LOC100805754 – Gamma-interferon-inducible lysosomal thiol reductase, Glycine max

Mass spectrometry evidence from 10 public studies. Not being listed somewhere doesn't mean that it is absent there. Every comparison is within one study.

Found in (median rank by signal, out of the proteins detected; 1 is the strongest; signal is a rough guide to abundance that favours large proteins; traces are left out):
* seed | #60 of 1800 (2 studies, 54 to 66)
* alternative protein food | #100 of 4300 (1 study)
* tofu | #72 of 1300 (1 study)
* miso (microbial community with Glycine max) | #110 of 1200 (1 study)
* tempeh (microbial community with Glycine max) | #140 of 1100 (1 study)
* root | #400 of 5500 (1 study)
* soy milk | #80 of 160 (1 study)
* leaf | #630 of 1900 (3 studies, 560 to 960)
* leaf (Glycine max with Tetranychus urticae) | #530 of 840 (1 study)

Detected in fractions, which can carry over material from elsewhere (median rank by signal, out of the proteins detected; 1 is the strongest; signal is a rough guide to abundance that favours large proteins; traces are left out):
* seed, protein isolate | #53 of 220 (1 study)

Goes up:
* Tetranychus urticae infestation (21 days) vs not infested [leaves of soybean plants (Glycine max)]: 3.4× (n=3)